## NEMF (Ribosome quality control complex subunit NEMF) in Homo sapiens (entries 1 to 206 of 619)

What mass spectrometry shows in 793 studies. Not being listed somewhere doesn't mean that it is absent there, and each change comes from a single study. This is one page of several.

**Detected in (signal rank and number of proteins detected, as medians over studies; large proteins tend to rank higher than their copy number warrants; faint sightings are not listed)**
• osteosarcoma cells [no. 600 of 7100 (1 study)]
• osteoblasts [no. 640 of 7100 (1 study)]
• hepatic stellate cells [no. 620 of 6400 (1 study)]
• SNU-C5 cells (Homo sapiens with Escherichia coli) [no. 740 of 9100 (1 study)]
• NCI-H1568 cells [no. 660 of 7200 (1 study)]
• SNU-C5 cells [no. 750 of 8000 (1 study)]
• giant cell tumor of bone cells [no. 720 of 7000 (1 study)]
• iPSC-derived myoblasts [no. 660 of 5700 (1 study)]
• MDA-MB-231-LM2 cells [no. 690 of 5600 (1 study)]
• OCI-Ly1 cells [no. 840 of 7900 (1 study)]
• GSC456 glioblastoma stem cells [no. 820 of 7000 (1 study)]
• ovarian clear cell carcinoma cells [no. 770 of 6100 (1 study)]
• foreskin fibroblasts [no. 860 of 7200 (1 study)]
• LM2 cells [no. 900 of 7400 (1 study)]
• K029A cells [no. 870 of 6600 (1 study)]
• MRC-5 cells (Homo sapiens with Simian adenovirus Y25 with Severe acute respiratory syndrome coronavirus 2) [no. 830 of 5900 (1 study)]
• A549 cells (Homo sapiens with Simian adenovirus Y25 with Severe acute respiratory syndrome coronavirus 2) [no. 870 of 6400 (1 study)]
• BLM cells [no. 980 of 7700 (1 study)]
• fibroblasts (Homo sapiens with Murine respirovirus) [no. 960 of 7300 (1 study)]
• mammary xenograft tumor (Homo sapiens with Mus musculus) [no. 1000 of 8100 (1 study)]
• iPSC-derived neural cells [no. 1000 of 8300 (1 study)]
• GP2d cells [no. 910 of 6200 (1 study)]
• urothelial cells (Homo sapiens with BK polyomavirus) [no. 1000 of 7500 (1 study)]
• urothelial cells [no. 1000 of 7500 (1 study)]
• cultured cancer cells [no. 1100 of 8300 (1 study)]
• kidney tubular epithelial cells [no. 1200 of 9200 (1 study)]
• RC-K8 cells [no. 1100 of 7800 (1 study)]
• SK-BR-3 cells [no. 940 of 5700 (2 studies, 640 to 1200)]
• HaCaT cells (Homo sapiens with Human alphaherpesvirus 1) [no. 960 of 5800 (1 study)]
• NCI-H1975 cells [no. 1100 of 7900 (1 study)]
• MCF7 and T47D cells [no. 1100 of 7400 (1 study)]
• MEL202 R625G-DEG cells [no. 1200 of 7900 (1 study)]
• HFFF2 cells [no. 1100 of 6700 (1 study)]
• SK-MEL-147 cells [no. 1200 of 8000 (1 study)]
• pancreatic neuroendocrine neoplasm [no. 1100 of 7000 (1 study)]
• A549-hACE2 cells (Homo sapiens with Severe acute respiratory syndrome coronavirus 2) [no. 1100 of 6700 (1 study)]
• LS180 cells [no. 1500 of 11000 (1 study)]
• renal proximal tubular epithelial cells (Homo sapiens with BK polyomavirus) [no. 1200 of 7500 (1 study)]
• renal proximal tubular epithelial cells [no. 1200 of 7500 (1 study)]
• NALM-6 cells [no. 1300 of 8100 (1 study)]
• A549-hACE2 cells [no. 1200 of 6700 (1 study)]
• cancer-associated fibroblasts [no. 1200 of 6700 (2 studies, 680 to 1800)]
• bone marrow mesenchymal stem cells [no. 1100 of 5500 (2 studies, 520 to 1700)]
• cancer cell lines [no. 1300 of 6900 (2 studies, 980 to 1500)]
• KM12L4a cells [no. 1100 of 5600 (1 study)]
• cultured breast cell line [no. 1300 of 6900 (1 study)]
• TEX cells [no. 1200 of 6800 (1 study)]
• LNCaP AI cells [no. 1200 of 6700 (1 study)]
• pluripotent stem cells [no. 1200 of 5600 (1 study)]
• 1321N1 cells [no. 1600 of 11000 (1 study)]
• SCC13 cells [no. 1000 of 4400 (1 study)]
• high-grade glioma [no. 1100 of 4600 (1 study)]
• TIG-3 cells [no. 1300 of 6700 (1 study)]
• MFM223 and MDA-MB-231 cells [no. 1300 of 6900 (1 study)]
• 1BR3-hTERT cells [no. 1400 of 7400 (1 study)]
• liver sinusoidal endothelial cells [no. 1300 of 6800 (1 study)]
• tumor [no. 1300 of 6200 (1 study)]
• CHP-212 cells [no. 720 of 1900 (1 study)]
• dermal microvascular endothelial cells [no. 1300 of 6700 (2 studies, 860 to 1800)]
• NCI-H929 cells [no. 1500 of 8500 (1 study)]
• embryoid bodies [no. 1400 of 7200 (1 study)]
• A431 cells [no. 1500 of 7900 (1 study)]
• coronary artery smooth muscle cells [no. 1100 of 4000 (1 study)]
• valve interstitial cells [no. 1500 of 7600 (1 study)]
• T-ALL cells [no. 1500 of 7500 (1 study)]
• lymphoma cell lines [no. 1700 of 9100 (1 study)]
• induced neurons [no. 1600 of 7600 (3 studies, 1400 to 2100)]
• THP-1 cells (Homo sapiens with Semliki Forest virus) [no. 1300 of 4900 (1 study)]
• WM239A cells [no. 1600 of 7200 (1 study)]
• DAOY cells [no. 1500 of 5900 (2 studies, 1400 to 1500)]
• fibroblasts (Homo sapiens with Human betaherpesvirus 5) [no. 1600 of 6900 (1 study)]
• Purkinje cells [no. 1100 of 3400 (1 study)]
• BT-549 cells [no. 1600 of 7000 (3 studies, 670 to 2400)]
• iPSC-derived neuronal cells [no. 1700 of 7600 (1 study)]
• KBM-7 cells [no. 1700 of 7500 (1 study)]
• pleura [no. 1400 of 5500 (1 study)]
• SW1990 cells [no. 1600 of 7000 (1 study)]
• A549 cells (Homo sapiens with Influenza A virus) [no. 1600 of 7100 (4 studies, 1600 to 2600)]
• prefrontal cortex [no. 1900 of 8500 (1 study)]
• head and neck squamous cell carcinoma tumor [no. 1900 of 9200 (1 study)]
• cervical squamous cell carcinoma cells [no. 1600 of 6300 (1 study)]
• HFFF-TERT fibroblasts [no. 1700 of 6900 (2 studies, 950 to 2400)]
• SET-2 cells [no. 1600 of 5900 (1 study)]
• HFFF-TERT fibroblasts (Homo sapiens with Vaccinia virus) [no. 1700 of 6900 (2 studies, 970 to 2500)]
• iPSC-derived retinal pigment epithelium [no. 1800 of 7600 (1 study)]
• U2OS cells [no. 1700 of 6700 (12 studies, middle half 1500 to 2500)]
• UT-7 cells [no. 1600 of 5900 (1 study)]
• pericytes [no. 1700 of 6500 (1 study)]
• RS4;11 cells [no. 1600 of 5800 (1 study)]
• ML-2 cells [no. 1600 of 5800 (1 study)]
• retinal pigment epithelium [no. 1800 of 7100 (1 study)]
• DU145 cells [no. 1700 of 6200 (2 studies, 1100 to 2200)]
• MM6 cells [no. 1600 of 5900 (1 study)]
• HaCaT cells [no. 2000 of 8400 (3 studies, 960 to 2200)]
• trophectoderm-like cells [no. 2000 of 8600 (1 study)]
• iPSC-derived astrocytes (Homo sapiens with JC polyomavirus) [no. 1900 of 7600 (1 study)]
• A549 cells (Homo sapiens with Influenza B virus) [no. 1600 of 5300 (1 study)]
• 293T cells (Homo sapiens with Severe acute respiratory syndrome coronavirus 2) [no. 1900 of 7600 (1 study)]
• KG-1a cells [no. 1700 of 6000 (1 study)]
• JJN-3 cells [no. 2000 of 8400 (1 study)]
• D283 Med cells [no. 2100 of 9600 (1 study)]
• synovial membrane [no. 1800 of 7000 (1 study)]
• HEL92.1.7 cells [no. 1700 of 5800 (1 study)]
• mammary epithelial and breast cancer cell lines [no. 1400 of 4300 (1 study)]
• A673 cells [no. 1700 of 5900 (2 studies, 1500 to 1800)]
• OCI-AML5 cells [no. 1700 of 5900 (1 study)]
• testis [no. 1700 of 5700 (1 study)]
• SEM cells [no. 2000 of 8100 (1 study)]
• EOL-1 cells [no. 1700 of 5900 (1 study)]
• NB1 cells [no. 2000 of 8300 (2 studies, 1900 to 2200)]
• ME-1 cells [no. 1700 of 5800 (1 study)]
• germinal vesicle oocytes [no. 1700 of 6000 (1 study)]
• SD-1 cells [no. 1700 of 5700 (1 study)]
• BxPC-3 cells [no. 1300 of 3400 (2 studies)]
• 293T cells [no. 1900 of 7600 (1 study)]
• KG-1 cells [no. 1700 of 6000 (1 study)]
• HLE-B3 cells [no. 1500 of 4600 (1 study)]
• Mono-Mac-6 cells [no. 1800 of 6000 (1 study)]
• ERα-CALUX cells [no. 1600 of 4700 (1 study)]
• SUM159PT cells [no. 1700 of 5600 (5 studies, 760 to 3300)]
• KM12 cells [no. 1700 of 5500 (2 studies, 780 to 2600)]
• OCI-AML2 cells [no. 1800 of 6100 (1 study)]
• mesangial cells [no. 1900 of 6800 (1 study)]
• luminal progenitor cells [no. 1700 of 5800 (1 study)]
• NCI-H2030 cells [no. 1700 of 5600 (2 studies, 1600 to 1800)]
• PLB-985 cells [no. 1800 of 5900 (1 study)]
• NB4 cells [no. 1800 of 6000 (1 study)]
• Hs 578T cells [no. 1700 of 5600 (2 studies, 1600 to 1900)]
• astrocytes (Homo sapiens with Human immunodeficiency virus 1 with Severe acute respiratory syndrome coronavirus 2) [no. 1700 of 5600 (1 study)]
• KCNR cells [no. 2200 of 8700 (1 study)]
• SKOV3-IP1 cells [no. 1800 of 6300 (1 study)]
• hTERT RPE-1 cells [no. 2000 of 7800 (2 studies, 1100 to 3000)]
• EA.hy926 cells [no. 2100 of 7900 (2 studies, 1700 to 2400)]
• T47D cells [no. 1800 of 5700 (4 studies, 660 to 3000)]
• pericytes (Homo sapiens with Human immunodeficiency virus 1 with Severe acute respiratory syndrome coronavirus 2) [no. 1900 of 6500 (1 study)]
• midbrain organoids [no. 1900 of 6300 (1 study)]
• astrocytes (Homo sapiens with Severe acute respiratory syndrome coronavirus 2) [no. 1800 of 5600 (1 study)]
• pericytes (Homo sapiens with Severe acute respiratory syndrome coronavirus 2) [no. 1900 of 6500 (1 study)]
• A549 cells (Homo sapiens with Severe acute respiratory syndrome coronavirus 2) [no. 1800 of 6000 (2 studies, 1800 to 1900)]
• A549 cells [no. 2000 of 6900 (21 studies, middle half 1400 to 2400)]
• brain organoids (Homo sapiens with Oropouche virus) [no. 1700 of 5200 (1 study)]
• MRC-5 cells [no. 1600 of 4700 (2 studies, 900 to 2400)]
• mesenchymal stem cells [no. 1900 of 6300 (3 studies, 1300 to 2200)]
• HL-60 cells [no. 1800 of 5500 (4 studies, 1500 to 2300)]
• platelets [no. 1400 of 3300 (2 studies, 620 to 2200)]
• HT-1080 cells [no. 2200 of 8200 (3 studies, 1600 to 2400)]
• THP-1 macrophages (Homo sapiens with Vaccinia virus) [no. 2100 of 7200 (1 study)]
• Huh7 cells (Homo sapiens with MERS coronavirus) [no. 2000 of 6900 (1 study)]
• RKO cells [no. 1900 of 5900 (7 studies, 700 to 2600)]
• stem cell-derived cerebral organoids [no. 1800 of 5600 (1 study)]
• SIG-M5 cells [no. 1900 of 5800 (1 study)]
• peripheral blood mononuclear cells [no. 1900 of 6300 (3 studies, 1900 to 3800)]
• IGROV1 cells [no. 1800 of 5200 (1 study)]
• BT-20 cells [no. 1900 of 6000 (2 studies, 1400 to 2500)]
• SK-MEL-28 cells [no. 2600 of 11000 (1 study)]
• CHME3 cells [no. 1500 of 3800 (1 study)]
• iPSC-derived astrocytes [no. 2000 of 6900 (3 studies, 1600 to 4600)]
• OV81.2 cells [no. 2100 of 7200 (1 study)]
• brain endothelial cells [no. 2300 of 8500 (1 study)]
• ABC-1 cells [no. 1400 of 3300 (1 study)]
• UPMD2 cells [no. 1400 of 3200 (1 study)]
• bladder cancer cell lines [no. 1800 of 4900 (1 study)]
• MIA PaCa-2 cells [no. 2000 of 6100 (9 studies, middle half 1700 to 2200)]
• MOLM-13 cells [no. 1900 of 5800 (3 studies, 1800 to 2100)]
• LNCaP cells [no. 2000 of 6100 (6 studies, 630 to 2900)]
• RPE1 cells [no. 1700 of 4600 (3 studies, 1500 to 2900)]
• 2-cell embryo [no. 2000 of 6100 (1 study)]
• MO3.13 cells [no. 1400 of 3200 (1 study)]
• SH-SY5Y cells [no. 2200 of 7500 (11 studies, middle half 1800 to 2800)]
• Ewing sarcoma xenograft tumors (Homo sapiens with Mus musculus) [no. 1900 of 5600 (1 study)]
• Ishikawa cells [no. 1900 of 5400 (2 studies, 1700 to 2100)]
• PL-21 cells [no. 2000 of 5700 (1 study)]
• low-grade serous ovarian carcinoma cell lines [no. 1900 of 5500 (1 study)]
• PANC-1 and stellate cell co-culture [no. 1200 of 2200 (1 study)]
• MDA-MB-468 cells [no. 2000 of 6200 (4 studies, 800 to 2500)]
• MV4-11 cells [no. 2100 of 6700 (5 studies, 1800 to 2900)]
• A2780 cells [no. 2200 of 7300 (3 studies, 1500 to 3800)]
• aortic endothelial cells [no. 2100 of 6100 (2 studies, 1900 to 2200)]
• lentoid bodies [no. 2500 of 8700 (1 study)]
• BT-474 cells [no. 2000 of 5800 (4 studies, 900 to 2100)]
• HK-2 cells (Homo sapiens with Severe acute respiratory syndrome coronavirus 2) [no. 1700 of 4300 (1 study)]
• HUVEC [no. 2100 of 6500 (5 studies, 1900 to 2700)]
• SCaBER cells [no. 2000 of 5400 (1 study)]
• PSN1 cells [no. 2500 of 8900 (1 study)]
• synovial fibroblasts [no. 2100 of 6000 (1 study)]
• prostate tumor orthograft (Homo sapiens with Mus musculus) [no. 1400 of 2700 (1 study)]
• VL-17A cells [no. 2100 of 6100 (1 study)]
• lung endothelial cells [no. 2500 of 8500 (1 study)]
• kidney endothelial cells [no. 2500 of 8500 (1 study)]
• dentate gyrus [no. 1900 of 4900 (1 study)]
• placenta barrier model [no. 2300 of 7000 (1 study)]
• SW1463 cells [no. 2500 of 8600 (1 study)]
• HFFF-TERT fibroblasts (Homo sapiens with Human betaherpesvirus 5) [no. 2300 of 7000 (2 studies, 2200 to 2300)]
• ES-2 cells [no. 1900 of 4800 (1 study)]
• NIH:OVCAR-3 cells [no. 1900 of 4900 (1 study)]
• T24 cells [no. 2400 of 7700 (2 studies, 2000 to 2800)]
• MAST109 cells [no. 2600 of 8700 (1 study)]
• H460 cells [no. 2200 of 6500 (1 study)]
• cardiac endothelial cells [no. 2500 of 8400 (1 study)]
• ARPE-19 cells [no. 2200 of 6600 (2 studies, 1600 to 2800)]
• embryonic stem cells [no. 2500 of 8100 (4 studies, 920 to 3900)]
• MDA-MB-231 cells [no. 1900 of 4900 (27 studies, middle half 1500 to 2400)]
• A1847 cells [no. 1800 of 4400 (1 study)]
• HCT116 cells [no. 2100 of 5800 (27 studies, middle half 1400 to 2300)]
• HPNE cells [no. 2000 of 4900 (1 study)]
• bone marrow plasma cells [no. 2000 of 4900 (2 studies, 1900 to 2000)]